**MIDEAS – Mitotic deacetylase-associated SANT domain protein, Homo sapiens (entries 1 to 227 of 455)**

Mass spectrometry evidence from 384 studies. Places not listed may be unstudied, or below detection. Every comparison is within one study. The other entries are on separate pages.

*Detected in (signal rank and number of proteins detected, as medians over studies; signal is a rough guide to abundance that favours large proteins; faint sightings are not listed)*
* motor cortex | #470 of 3000 (1 study)
* mammary xenograft tumor (Homo sapiens with Mus musculus) | #1300 of 8100 (1 study)
* D283 Med cells | #1600 of 9600 (1 study)
* OCI-Ly1 cells | #1500 of 7900 (1 study)
* fibroblasts (Homo sapiens with Murine respirovirus) | #1700 of 7300 (1 study)
* spleen | #1100 of 3200 (1 study)
* MUTZ-3 cells | #1300 of 4200 (1 study)
* KBM-7 cells | #1700 of 7500 (1 study)
* NCI-H1568 cells | #1800 of 7200 (1 study)
* prostate tumor xenograft | #830 of 1500 (1 study)
* TEX cells | #1900 of 6800 (1 study)
* VL-17A cells | #1800 of 6100 (1 study)
* cultured breast cell line | #2000 of 6900 (1 study)
* NCI-H292 cells | #1900 of 6000 (1 study)
* skin tumor | #2000 of 6500 (1 study)
* RC-K8 cells | #2200 of 7800 (1 study)
* ovarian clear cell carcinoma cells | #2000 of 6100 (1 study)
* iPSC-derived microglia | #2100 of 6700 (2 studies, 810 to 3500)
* JJN-3 cells | #2400 of 8400 (1 study)
* EA.hy926 cells | #2400 of 7900 (2 studies, 1700 to 3100)
* NCI-H929 cells | #2500 of 8500 (1 study)
* HEL cells | #2000 of 5500 (1 study)
* TIG-3 cells | #2300 of 6700 (1 study)
* PC-3 and PC-3M cells | #1400 of 2600 (1 study)
* OCI-AML3 cells | #1800 of 4100 (3 studies, 1200 to 4200)
* iPSC-derived midbrain progenitor cells | #2400 of 6700 (1 study)
* SW1990 cells | #2500 of 7000 (1 study)
* KYSE-270 cells | #2700 of 8300 (1 study)
* KM12 cells | #2500 of 6700 (1 study)
* SCC-25 cells | #1700 of 3300 (1 study)
* HaCaT cells (Homo sapiens with Human alphaherpesvirus 1) | #2300 of 5800 (1 study)
* CD34+ hematopoietic stem/progenitor cells | #2500 of 7000 (1 study)
* ERα-CALUX cells | #2100 of 4700 (1 study)
* neutrophils | #1800 of 3200 (1 study)
* ME-1 cells | #2400 of 5800 (1 study)
* MCF7 and T47D cells | #2700 of 7400 (1 study)
* HFFF-TERT fibroblasts (Homo sapiens with Human betaherpesvirus 5) | #2700 of 7000 (2 studies, 2700 to 2800)
* VCaP cells | #2600 of 6300 (2 studies, 2100 to 3100)
* BT-20 cells | #3000 of 8100 (1 study)
* lung endothelial cells | #3100 of 8500 (1 study)
* RH36 cells | #2200 of 4300 (1 study)
* U2OS cells | #2800 of 6700 (11 studies, middle half 2300 to 3700)
* midbrain organoids | #2200 of 4400 (2 studies, 170 to 4300)
* AML blasts | #2600 of 5800 (2 studies, 1900 to 3300)
* brain endothelial cells | #3200 of 8500 (1 study)
* Hs 578T cells | #2500 of 5500 (1 study)
* peripheral blood mononuclear cells | #2600 of 5900 (3 studies, 1300 to 3800)
* HT-1080 cells | #3100 of 8200 (3 studies, 1800 to 3700)
* A431 cells | #3100 of 8000 (2 studies, 2700 to 3400)
* SU.86.86 cells | #3100 of 7900 (1 study)
* Kasumi-1 cells | #2300 of 4500 (3 studies, 2300 to 2500)
* KG-1a cells | #2700 of 6000 (1 study)
* HUVEC | #3200 of 8500 (3 studies, 3100 to 5900)
* iPSC-derived retinal pigment epithelium | #3100 of 7600 (1 study)
* Mast97 cells | #3300 of 8700 (1 study)
* SK-OV-3 cells | #2200 of 3900 (1 study)
* lung | #3500 of 9800 (2 studies, 3000 to 4000)
* HSC-6 cells | #2000 of 3200 (1 study)
* kidney endothelial cells | #3300 of 8500 (1 study)
* TT cells | #3200 of 8100 (1 study)
* SCC13 cells | #2400 of 4400 (1 study)
* T cells | #2300 of 4000 (1 study)
* mammary epithelial and breast cancer cell lines | #2400 of 4300 (1 study)
* aortic endothelial cells | #3400 of 8600 (1 study)
* MCF-7 cells | #3000 of 6700 (16 studies, middle half 2100 to 3300)
* MD55A3 cells | #3200 of 7700 (1 study)
* A549 cells (Homo sapiens with Influenza A virus) | #3500 of 8800 (2 studies, 3300 to 3600)
* transplanted colon organoids | #2500 of 4700 (1 study)
* JeKo-1 cells | #2800 of 5500 (1 study)
* heart left ventricle | #3100 of 6800 (2 studies, 1500 to 4600)
* NCI-H1975 cells | #3300 of 7900 (1 study)
* N/TERT-1 keratinocytes | #3100 of 6900 (1 study)
* kidney tubular epithelial cells | #3600 of 9200 (1 study)
* BT-549 cells | #3200 of 7200 (2 studies, 2900 to 3500)
* K562 cells | #3200 of 7300 (7 studies, 1300 to 4500)
* breast tumor | #2700 of 4900 (3 studies, 1100 to 4300)
* 22Rv1 cells | #3000 of 6200 (2 studies, 2500 to 3500)
* trophectoderm-like cells | #3600 of 8600 (1 study)
* astrocytes (Homo sapiens with Severe acute respiratory syndrome coronavirus 2) | #2900 of 5600 (1 study)
* SET-2 cells | #3000 of 5900 (1 study)
* HFFF-TERT fibroblasts (Homo sapiens with human cytomegalovirus) | #3000 of 5800 (1 study)
* luminal progenitor cells | #3000 of 5800 (1 study)
* THP-1 macrophages (Homo sapiens with Vaccinia virus) | #3300 of 7200 (1 study)
* soleus muscle | #3000 of 5800 (1 study)
* A-498 cells | #3400 of 7400 (1 study)
* HFFF-TERT fibroblasts | #3300 of 6900 (2 studies, 3100 to 3600)
* renal proximal tubular epithelial cells (Homo sapiens with BK polyomavirus) | #3500 of 7500 (1 study)
* AsPC-1 cells | #3300 of 6700 (1 study)
* HEL92.1.7 cells | #3100 of 5800 (1 study)
* astrocytes | #3000 of 5600 (1 study)
* HFFF-TERT fibroblasts (Homo sapiens with Vaccinia virus) | #3400 of 6900 (2 studies, 3200 to 3600)
* KG-1 cells | #3200 of 6000 (1 study)
* SK-MEL-147 cells | #3600 of 8000 (1 study)
* astrocytes (Homo sapiens with Human immunodeficiency virus 1 with Severe acute respiratory syndrome coronavirus 2) | #3000 of 5600 (1 study)
* renal proximal tubular epithelial cells | #3500 of 7500 (1 study)
* HK-2 cells (Homo sapiens with Severe acute respiratory syndrome coronavirus 2) | #2700 of 4300 (1 study)
* NCI-H2030 cells | #3100 of 5600 (2 studies, 3000 to 3200)
* skin fibroblasts | #2600 of 4100 (3 studies, 2300 to 4200)
* adrenal gland | #3300 of 6300 (1 study)
* MAST109 cells | #3900 of 8700 (1 study)
* MIA PaCa-2 cells | #3500 of 7000 (3 studies, 3200 to 5900)
* PSN1 cells | #3900 of 8900 (1 study)
* HPAC cells | #3200 of 6100 (1 study)
* THP-1 macrophages | #3300 of 6300 (2 studies)
* MDA-MB-231 cells | #3300 of 6400 (11 studies, middle half 2900 to 3700)
* Panc 10.05 cells | #3100 of 5500 (1 study)
* blood outgrowth endothelial cells | #3800 of 8300 (1 study)
* HMC3 cells | #3700 of 8100 (2 studies, 3700 to 3800)
* NCI-H660 cells | #4000 of 9500 (1 study)
* naive T cells | #3100 of 5400 (1 study)
* NB4 cells | #3200 of 6000 (1 study)
* CD4+ T cells | #3700 of 7700 (2 studies, 3300 to 4100)
* KCNR cells | #3900 of 8700 (1 study)
* blastocyst | #3200 of 5800 (1 study)
* intermediate monocytes | #2700 of 4100 (1 study)
* monocytes | #2600 of 3900 (1 study)
* 1321N1 cells | #4400 of 11000 (1 study)
* THP-1 cells | #3300 of 6100 (7 studies, 2000 to 4300)
* skin | #3100 of 5200 (1 study)
* breast | #3300 of 5900 (1 study)
* RKO cells | #3600 of 7000 (5 studies, 2200 to 4900)
* OCI-AML2 cells | #3100 of 5200 (2 studies, 2800 to 3400)
* Ramos cells | #3500 of 6700 (2 studies, 2700 to 4300)
* Flp-In T-REx 293 cells | #3900 of 8300 (1 study)
* urothelial cells (Homo sapiens with BK polyomavirus) | #3800 of 7500 (1 study)
* MEL202 R625G-DEG cells | #3800 of 7900 (1 study)
* gastric cancer cell lines | #3800 of 7500 (1 study)
* urothelial cells | #3800 of 7500 (1 study)
* liver endothelial cells | #4000 of 8400 (1 study)
* PANC-1 cells | #3700 of 7200 (4 studies, 2800 to 4000)
* SK-MEL-28 cells | #4600 of 11000 (1 study)
* mobilized peripheral blood CD34+ cells | #4000 of 8300 (1 study)
* DAOY cells | #3700 of 7000 (1 study)
* A375 cells | #3600 of 6800 (7 studies, 2100 to 5000)
* BLM cells | #3900 of 7700 (1 study)
* COR-L24 cells | #4100 of 8500 (1 study)
* AML cells | #3300 of 5400 (2 studies, 3000 to 3600)
* Caco-2 cells | #3800 of 7100 (2 studies, 2900 to 4600)
* MEG-01 cells | #3800 of 7300 (2 studies, 3600 to 4000)
* MOLT-4 cells | #3500 of 6100 (1 study)
* ARPE-19 cells | #4100 of 8300 (1 study)
* SNU-C5 cells (Homo sapiens with Escherichia coli) | #4300 of 9100 (1 study)
* HaCaT cells | #4100 of 8400 (3 studies, 2300 to 5000)
* CD8+ CAR-T cells | #3600 of 6400 (1 study)
* U-87 MG cells | #4000 of 7900 (2 studies, 3400 to 4600)
* cardiac endothelial cells | #4200 of 8400 (1 study)
* OPM-2 cells | #4100 of 8100 (1 study)
* bone marrow plasma cells | #3500 of 5900 (1 study)
* memory T cells | #3400 of 5500 (1 study)
* leukemic stem/progenitor cells | #4100 of 7800 (1 study)
* mesenchymal stem cells | #4000 of 7500 (1 study)
* SK-N-BE(2) cells | #3700 of 6600 (2 studies, 3500 to 4000)
* Huh7 cells (Homo sapiens with SARS coronavirus) | #3700 of 6500 (1 study)
* medulloblastoma | #4000 of 7700 (2 studies, 3900 to 4200)
* OCI-AML5 cells | #3500 of 5900 (1 study)
* prostate cancer cells | #4200 of 8400 (2 studies, 3800 to 4600)
* iPSC-derived macrophages | #4400 of 9100 (1 study)
* lentoid bodies | #4300 of 8700 (1 study)
* SEM cells | #4200 of 8100 (1 study)
* SCaBER cells | #3400 of 5400 (1 study)
* Calu-3 cells | #4000 of 7400 (1 study)
* BT-474 cells | #4200 of 8000 (2 studies, 3800 to 4600)
* medulloblastoma tumor | #4300 of 8300 (1 study)
* DLD-1 cells | #4400 of 8900 (3 studies, 1800 to 5200)
* iPSC-derived cardiomyocytes | #4900 of 11000 (1 study)
* testis | #3600 of 5700 (1 study)
* Mono-Mac-6 cells | #3600 of 6000 (1 study)
* RD cells | #4100 of 7700 (2 studies, 2800 to 5500)
* SNU-C5 cells | #4200 of 8000 (1 study)
* OVCAR-3 cells | #4400 of 8700 (2 studies, 4100 to 4700)
* 1BR3-hTERT cells | #4100 of 7400 (1 study)
* T47D cells | #3900 of 6900 (1 study)
* SKOV3-IP1 cells | #3800 of 6300 (1 study)
* tumor | #3800 of 6200 (1 study)
* MCF10A cells | #4100 of 7300 (4 studies, 1600 to 5300)
* UT-7 cells | #3700 of 5900 (1 study)
* SNU-423 cells | #3900 of 6600 (1 study)
* AMO-1 cells | #3500 of 5300 (1 study)
* Huh7 cells (Homo sapiens with MERS coronavirus) | #4000 of 6900 (1 study)
* peripheral blood AML blasts | #3600 of 5500 (1 study)
* T24 cells | #4200 of 7700 (2 studies, 4000 to 4500)
* A549 cells | #4100 of 7300 (9 studies, middle half 3800 to 5000)
* HCT116 cells | #4100 of 7200 (10 studies, middle half 3900 to 4800)
* Jurkat cells | #4200 of 7600 (6 studies, 2400 to 4900)
* pericytes | #3900 of 6500 (1 study)
* tonsil | #3400 of 5000 (1 study)
* SK-N-BE(2) cells (Homo sapiens with Human alphaherpesvirus 3) | #3600 of 5600 (1 study)
* MV4-11 cells | #4100 of 7000 (4 studies, 3400 to 4700)
* metastatic pancreatic ductal adenocarcinoma tumor | #4100 of 7000 (1 study)
* RS4;11 cells | #3700 of 5800 (1 study)
* BE(2)-C cells | #4200 of 7400 (1 study)
* pericytes (Homo sapiens with Human immunodeficiency virus 1 with Severe acute respiratory syndrome coronavirus 2) | #4000 of 6500 (1 study)
* iPSC-derived neural cells | #4500 of 8300 (1 study)
* PL-21 cells | #3800 of 5700 (1 study)
* HMy2.C1R cells | #4400 of 7700 (1 study)
* T-REx-293 cells | #4700 of 8900 (1 study)
* pancreatic neuroendocrine neoplasm | #4200 of 7000 (1 study)
* LP-1 cells | #4500 of 8100 (1 study)
* MDA-MB-468 cells | #4700 of 8800 (2 studies, 4500 to 4900)
* EOL-1 cells | #3800 of 5900 (1 study)
* pericytes (Homo sapiens with Severe acute respiratory syndrome coronavirus 2) | #4100 of 6500 (1 study)
* ML-2 cells | #3800 of 5800 (1 study)
* cancer cell lines | #4200 of 6900 (2 studies)
* Merkel cell carcinoma xenograft tumor (Homo sapiens with Mus musculus) | #5200 of 11000 (1 study)
* LNCaP AI cells | #4100 of 6700 (1 study)
* monocyte-derived macrophages | #4000 of 6300 (2 studies, 3800 to 4200)
* MFM223 and MDA-MB-231 cells | #4200 of 6900 (1 study)
* prostate cancer organoids | #4300 of 7100 (1 study)
* peripheral blood leukemia cells | #3800 of 5600 (2 studies, 3700 to 3900)
* MM.1S cells | #4300 of 7100 (2 studies, 4100 to 4500)
* Huh7 cells | #4400 of 7600 (7 studies, 3500 to 5800)
* Calu-3 cells (Homo sapiens with Severe acute respiratory syndrome coronavirus 2) | #4400 of 7400 (2 studies)
* lymphoma cell lines | #4900 of 9100 (1 study)
* LPS141 cells | #4700 of 8200 (1 study)
* EBC-1 cells | #4300 of 7100 (1 study)
* PC-3 cells | #4500 of 7600 (3 studies, 4400 to 4600)
* LS1034 cells | #4600 of 7900 (1 study)
* SK-MEL-2 cells | #4600 of 8000 (1 study)
* SH-SY5Y cells | #4800 of 8700 (7 studies, 3700 to 5900)
* cultured cancer cells | #4700 of 8300 (1 study)
* HAP1 cells | #4500 of 7600 (5 studies, 1800 to 5000)
* SD-1 cells | #3900 of 5700 (1 study)
* SW480 cells | #4800 of 8500 (3 studies, 3200 to 5500)
* OECM-1 cells | #4300 of 6700 (1 study)
* ovarian tumor | #4700 of 8100 (2 studies, 3900 to 5500)
* U937 cells | #4400 of 6800 (2 studies, 4200 to 4500)
* induced pluripotent stem cells | #4700 of 7800 (3 studies, 4600 to 4700)